# msh-6 DNA mismatch repair protein in Caenorhabditis elegans

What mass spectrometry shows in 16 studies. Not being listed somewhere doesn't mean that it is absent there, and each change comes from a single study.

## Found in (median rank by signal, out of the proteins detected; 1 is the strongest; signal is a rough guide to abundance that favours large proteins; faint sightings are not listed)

  gonad; rank 1500 of 2700 (1 study)
  whole animal; rank 2100 of 5000 (3 studies, 1700 to 2400)
  whole organism; rank 2200 of 4500 (5 studies, 1900 to 2900)
  young adult; rank 2400 of 5200 (2 studies, 1700 to 3100)
  whole body; rank 3300 of 5100 (3 studies, 2900 to 3300)

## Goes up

  cisplatin (300 ug/ml, 6 h) vs untreated, in 1-day-old adult Caenorhabditis elegans wild-type worms: 1.4x (n=4)
  cisplatin (300 ug/ml, 6 h) vs untreated, in sek-1 mutants, in 1-day-old adult Caenorhabditis elegans sek-1 mutant worms: 1.3x (n=4)

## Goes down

  UV-B (60 mJ/cm2, 6 h) vs mock treatment, in whole L1 larvae of Caenorhabditis elegans (wild type N2): 2.2x (n=5)
  UV-B (60 mJ/cm2, 6 h) vs mock treatment, in whole L1 larvae of Caenorhabditis elegans lin-52(n771) mutants: 2.4x (n=5)
  GCN1 mutant vs wild type, young, in polysome fraction of Caenorhabditis elegans: 2x (n=3)

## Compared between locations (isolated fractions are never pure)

  gonad vs intestine, tissue pooled from five worms, in Caenorhabditis elegans: quantified only in gonad, 5 worms (n=4)